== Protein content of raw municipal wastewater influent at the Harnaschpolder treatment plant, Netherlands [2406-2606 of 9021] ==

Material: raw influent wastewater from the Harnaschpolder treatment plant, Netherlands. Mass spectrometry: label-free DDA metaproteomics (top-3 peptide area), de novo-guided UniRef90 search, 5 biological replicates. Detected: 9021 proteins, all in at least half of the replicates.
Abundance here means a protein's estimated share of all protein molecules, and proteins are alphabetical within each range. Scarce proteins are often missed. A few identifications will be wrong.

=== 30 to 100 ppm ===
SusC/RagA family TonB-linked outer membrane protein (A0A101C8B2); Chaperone protein DnaK (A0A1C6FSZ5); TerD domain-containing protein (A0A1D9CXG8); Elongation factor Tu (A0A1H9D8W8); Aldehyde-alcohol dehydrogenase (A0A1N6NKI7); Glutamate dehydrogenase (A0A2D5N4W9); 7-alpha-hydroxysteroid dehydrogenase (A0A2D5P4M3); transketolase (A0A369VPE8); Flagellin (A0A373M6V6); Glutamate dehydrogenase (A0A3C1E3J3); NADP-specific glutamate dehydrogenase (A0A3D2YHM1); Citrate synthase (A0A3D3W576); CSD domain-containing protein (A0A3M2VQC2); TonB-dependent receptor (A0A414TVZ6); D-3-phosphoglycerate dehydrogenase (A0A494TBL6); Malate dehydrogenase (A0A519K3W2); Extracellular solute-binding protein (A0A5C7R111).
Cysteine desulfurase IscS (A0A7L5YAW6); Glutamate dehydrogenase (A0A927ZB23); Fucose isomerase (A0A928MJK7); UvrABC system protein A (A0A954GJ40); Pilin (A0A957U5H2); Large ribosomal subunit protein bL12 (A0A959M2D1); Branched-chain amino acid ABC transporter substrate-binding protein (A0A975HZZ0); Glutamate dehydrogenase (A0A9D7GM85); Triosephosphate isomerase (A0A9D9WMN7); Thioredoxin (A0A9E0K1B2); TRAP transporter substrate binding protein TAXI family (AACT_2822) from Arcobacter acticola; DNA-binding protein (AOX56_03505) from Aeromonas sobria; Argininosuccinate synthase (argG) from Aeromonas salmonicida; ATP synthase subunit alpha (atpA) from Arcobacter acticola; ATP synthase subunit beta (atpD) from Laribacter hongkongensis; ATP synthase subunit delta (atpH) from Arcobacter acticola; nitrate reductase (quinone) (AWB82_05305) from Caballeronia glebae.
Cold-shock protein (B0174_01925) from Arcobacter caeni; AMP-dependent synthetase (B0174_08065) from Arcobacter caeni; Pis v 5.0101 allergen 11S globulin precusor (B7SLJ1) from Pistacia vera; DUF3869 domain-containing protein (BVU_4064) from Phocaeicola vulgatus; Sugar ABC transporter substrate-binding protein (C4N24_07140) from Faecalibacterium prausnitzii; Superoxide dismutase (C8261_00760) from Pseudothauera lacus; Cold shock protein CapB (capB) from Pseudomonas fragi; Uncharacterized protein (CFT61_15720) from Segatella copri; D-3-phosphoglycerate dehydrogenase (CJ668_04130) from Aliarcobacter cryaerophilus; Polyisoprenoid-binding protein (CJ668_09390) from Aliarcobacter cryaerophilus; D-3-phosphoglycerate dehydrogenase (CJ669_04870) from Aliarcobacter cryaerophilus; D-3-phosphoglycerate dehydrogenase (CJ670_03665) from Aliarcobacter cryaerophilus; HSPB1 isoform 3 (CK820_G0052183) from Pan troglodytes; Putative Glutelin type-A 3 (COCNU_13G006140) from Cocos nucifera; 3-hydroxybutyryl-CoA dehydratase (crt) from Subdoligranulum variabile; adenosylhomocysteine nucleosidase (CRV07_04605) from Halarcobacter ebronensis; Cold shock protein CspB (cspB_2) from Clostridium tepidiprofundi.
Pyruvate:ferredoxin (Flavodoxin) oxidoreductase (D3ICY2); DUF3869 domain-containing protein (DW105_05910) from Phocaeicola vulgatus; NigD-like protein (DW192_07895) from Segatella copri; Flagellin (DW707_06580) from Roseburia inulinivorans; Flagellin (DW948_11205) from Agathobacter rectalis; DUF3869 domain-containing protein (DWW27_15250) from Phocaeicola vulgatus; DUF3869 domain-containing protein (DXD46_01110) from Phocaeicola vulgatus; Pyruvate phosphate dikinase (EDD66_10849) from Mobilisporobacter senegalensis; Enolase (eno) from Parabacteroides chartae; Enolase (eno) from Dolosigranulum pigrum; Electron transfer flavoprotein subunit alpha (etfA1) from Vescimonas coprocola; Flagellin (EUBREC_3252) from Agathobacter rectalis; Ferritin (F2DU89) from Hordeum vulgare; Methylmalonyl-CoA carboxyltransferase (F2Y51_24220) from Phocaeicola dorei; DNA-binding protein (F7D42_05465) from Segatella copri; SusC/RagA family TonB-linked outer membrane protein (F7D73_10985) from Segatella copri; Porin domain-containing protein (F946_00326) from Acinetobacter johnsonii.
Outer membrane protein omp38 (F989_02910) from Acinetobacter parvus; RRM domain-containing protein (FLB_16440) from Flavobacterium succinicans; Elongation factor G (fusA) from Salmonella arizonae; Fucose isomerase (FYJ73_11975) from Hallella mizrahii; Phosphoribosylformylglycinamidine synthase subunit PurL (G2HY10); SLH domain-containing protein (GCWU000321_01538) from Dialister invisus; Serine hydroxymethyltransferase (glyA) from Bacteroides thetaiotaomicron; GGGtGRT protein (H8706_05645) from Qingrenia yutianensis; Uroporphyrinogen decarboxylase (hemE) from Arcobacter sp. AZ-2023; NADH peroxidase (HGG79_07605) from Clostridium tetanomorphum; Heat shock protein family B (small) member 1 (HSPB1) from Homo sapiens; Heat shock protein beta-1 (HSPB1) from Pongo abelii; DNA-binding protein (hupA) from Aeromonas veronii; DNA-binding protein (I6G90_19020) from Aeromonas allosaccharophila; Outer membrane protein OmpA-like peptidoglycan-associated protein (IP97_02456) from Flavobacterium cheniae; Elongation factor Tu (L9MAG0); 2-isopropylmalate synthase (leuA) from Acinetobacter bohemicus.
IF rod domain-containing protein (LOC101124577) from Gorilla gorilla; Myosin heavy chain skeletal muscle adult-like (LOC107322041) from Coturnix japonica; SRCR domain-containing protein (LOC116239050) from Phasianus colchicus; DNA-binding protein HU-beta (N8XFQ7); Nucleoside diphosphate kinase (ndk) from Amnimonas aquatica; Flagellin (NGX11_00725) from Aliarcobacter cryaerophilus; YceI family protein (NGX11_10520) from Aliarcobacter cryaerophilus; Non-specific lipid-transfer protein (P24296) from Triticum aestivum; ATP-dependent 6-phosphofructokinase (pfkA) from Trichococcus ilyis; Polyribonucleotide nucleotidyltransferase (pnp) from Lwoffella lincolnii; Iron-containing alcohol dehydrogenase (Ppro_0554) from Pelobacter propionicus; Phosphate acetyltransferase (pta) from Aliarcobacter butzleri; Adenylosuccinate lyase (purB) from Aliarcobacter butzleri; Pyruvate kinase (pyk) from Trichococcus flocculiformis; Large ribosomal subunit protein bL21 (R5NXI0); Uncharacterized protein (R6LRP7); Uncharacterized protein (R6ZLH3).
Flagellar hook protein FlgE (RMP68_04905) from Arcobacter cryaerophilus; Large ribosomal subunit protein uL4 (rplD) from Phocaeicola vulgatus; Large ribosomal subunit protein uL6 (rplF) from Aeromonas media; Large ribosomal subunit protein uL10 (rplJ) from Escherichia coli; Large ribosomal subunit protein uL10 (rplJ) from Enterobacter lignolyticus; Large ribosomal subunit protein uL10 (rplJ) from Tolumonas auensis; Large ribosomal subunit protein uL10 (rplJ) from Cronobacter sakazakii; Large ribosomal subunit protein uL10 (rplJ) from Photorhabdus laumondii; Large ribosomal subunit protein uL10 (rplJ) from Arsenophonus nasoniae; Large ribosomal subunit protein uL10 (rplJ) from Klebsiella pneumoniae; Large ribosomal subunit protein bL21 (rplU) from Candidatus Bacteroides merdavium; Large ribosomal subunit protein bL21 (rplU) from Caecibacteroides pullorum; Large ribosomal subunit protein bL21 (rplU) from Mediterranea massiliensis; Large ribosomal subunit protein uL22 (rplV) from Paracidovorax citrulli; Small ribosomal subunit protein uS3 (rpsC) from Pseudomonas syringae; Small ribosomal subunit protein bS21 (rpsU) from Acinetobacter baylyi; DUF3869 domain-containing protein (RVY68_16320) from Phocaeicola vulgatus.
Isocitrate lyase (SAMN05216206_2202) from Pseudomonas guineae; S-layer homology domain-containing protein (SAMN05660299_00612) from Megasphaera paucivorans; methylmalonyl-CoA mutase (scpA) from Phocaeicola vulgatus; D-3-phosphoglycerate dehydrogenase (serA) from Arcobacter sp. AZ-2023; Alpha-ketoglutarate reductase / D-3-phosphoglycerate dehydrogenase (serA) from Aliarcobacter trophiarum; Plasma serine protease inhibitor (SERPINA5) from Homo sapiens; Serpin family A member 5 (SERPINA5) from Gorilla gorilla; Superoxide dismutase (sodB) from Acinetobacter johnsonii; Rubredoxin (SUBVAR_04944) from Subdoligranulum variabile; Succinate--CoA ligase (sucC) from Cloacibacterium normanense; Trigger factor (tig_3) from Roseburia faecis; Thioredoxin (trxA) from Aliarcobacter cryaerophilus; Thioredoxin (trxA) from Arcobacter sp. AZ-2023; Elongation factor Tu (tuf) from Atopostipes suicloacalis; Elongation factor Tu (tuf) from Boseongicola sp. SB0664_bin_43; Tyrosine--tRNA ligase (tyrS) from Aliarcobacter vitoriensis; Putative pore-forming toxin (UniRef100_UPI0001BEF2FE).
DUF3869 domain-containing protein (UniRef100_UPI0001F43EA4); HU family DNA-binding protein (UniRef100_UPI0005AA314D); DUF3869 domain-containing protein (UniRef100_UPI0006C05ED5); phosphoglycerate dehydrogenase (UniRef100_UPI0008259283); phosphoglycerate dehydrogenase (UniRef100_UPI000825FB09); phosphoglycerate dehydrogenase (UniRef100_UPI00082672A1); phosphoglycerate dehydrogenase (UniRef100_UPI00082AE672); maltoporin (UniRef100_UPI00083A21C6); phosphoglycerate dehydrogenase (UniRef100_UPI000D014DCA); DctP family TRAP transporter solute-binding subunit (UniRef100_UPI000D01B54C); 50S ribosomal protein L6 (UniRef100_UPI000D129866); HU family DNA-binding protein (UniRef100_UPI0011163643); uroporphyrinogen decarboxylase (UniRef100_UPI00112F00F7); phosphoglycerate dehydrogenase (UniRef100_UPI00112F5A93); phosphoglycerate dehydrogenase (UniRef100_UPI0011DF1C08); YceI family protein (UniRef100_UPI0011DF46CA); 50S ribosomal protein L6 (UniRef100_UPI00131FB997).
nucleoid-associated protein HU-alpha (UniRef100_UPI0013C73BFA); phosphoglycerate dehydrogenase (UniRef100_UPI00164AD8D6); DUF3869 domain-containing protein (UniRef100_UPI0018AC228E); nucleoid-associated protein HU-alpha (UniRef100_UPI001C23C586); DUF3869 domain-containing protein (UniRef100_UPI00202FD14E); phosphoglycerate dehydrogenase (UniRef100_UPI0021B44665); phosphoglycerate dehydrogenase (UniRef100_UPI0021B52C17); phosphoglycerate dehydrogenase (UniRef100_UPI0021B556FE); phosphoglycerate dehydrogenase (UniRef100_UPI0021B5FE35); phosphoglycerate dehydrogenase (UniRef100_UPI0021B60E44); phosphoglycerate dehydrogenase (UniRef100_UPI0021B60EA5); flagellin (UniRef100_UPI0021B650EF); HU family DNA-binding protein (UniRef100_UPI002252FF47); 50S ribosomal protein L6 (UniRef100_UPI00232DD4B6); 50S ribosomal protein L21 (UniRef100_UPI002582BF2F); 50S ribosomal protein L21 (UniRef100_UPI0025A3C768); 50S ribosomal protein L21 (UniRef100_UPI002631B39E).
maltoporin (UniRef100_UPI00263F8263); DUF3869 domain-containing protein (UniRef100_UPI002A839110); maltoporin (UniRef100_UPI002B4A5198); plasma serine protease inhibitor (UniRef90_UPI00001124CA); outer membrane protein OmpA (UniRef90_UPI0005CAC5B0); 50S ribosomal protein L2 (UniRef90_UPI000AEFDF0A); NADP-dependent isocitrate dehydrogenase (UniRef90_UPI000E0D2F2D); maltoporin LamB (UniRef90_UPI000F91285A); maltoporin LamB (UniRef90_UPI0010CAFE0E); maltoporin LamB (UniRef90_UPI0017C7CA54); hypothetical protein (UniRef90_UPI001B799039); HU family DNA-binding protein (UniRef90_UPI001C495A4D); bifunctional aconitate hydratase 2/2-methylisocitrate dehydratase (UniRef90_UPI001F1F5507); Omi-9 light chain (UniRef90_UPI00202BBAC1); deleted in malignant brain tumors 1 protein-like (UniRef90_UPI00209EE482); tyrosine--tRNA ligase (UniRef90_UPI0020C601DC); major outer membrane protein (UniRef90_UPI0021B17605).
HAMP domain-containing methyl-accepting chemotaxis protein (UniRef90_UPI0021B4B31F); phosphoglycerate kinase (UniRef90_UPI002243CEAF); BapA prefix-like domain-containing protein (UniRef90_UPI0022A86AAA); 50S ribosomal protein L20 (UniRef90_UPI0023F256BF); EF-Tu/IF-2/RF-3 family GTPase (UniRef90_UPI00258BE78D); cell surface protein (UniRef90_UPI00260AD638); transketolase (UniRef90_UPI0026341DB1); YadA-like family protein (UniRef90_UPI00273AEB71); PL29 family lyase N-terminal domain-containing protein (UniRef90_UPI00294B5350); porin (UniRef90_UPI002A3724AA); TonB-dependent receptor (UniRef90_UPI002AAAB4FC); ESPR-type extended signal peptide-containing protein (UniRef90_UPI002B4C2420); MG2 domain-containing protein (UniRef90_UPI002ED23047); Actin (ZIOFF_024822) from Zingiber officinale.